== Oryza sativa LOC_Os10g25090 (Leucine-rich repeat transmembrane protein kinase, putative, expressed) ==

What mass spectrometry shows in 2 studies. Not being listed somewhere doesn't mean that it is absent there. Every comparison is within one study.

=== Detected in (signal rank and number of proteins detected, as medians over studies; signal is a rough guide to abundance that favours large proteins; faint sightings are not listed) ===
shoot: #2900 of 4300 (1 study)
shoot (Oryza sativa with Rhizoctonia solani): #3000 of 4300 (1 study)

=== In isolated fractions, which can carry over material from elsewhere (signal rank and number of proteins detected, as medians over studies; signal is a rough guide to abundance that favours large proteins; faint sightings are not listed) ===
leaf sheath, plasma membrane: #180 of 1900 (1 study)
leaf, plasma membrane: #320 of 2000 (1 study)
shoot, extracellular vesicles: #930 of 3900 (1 study)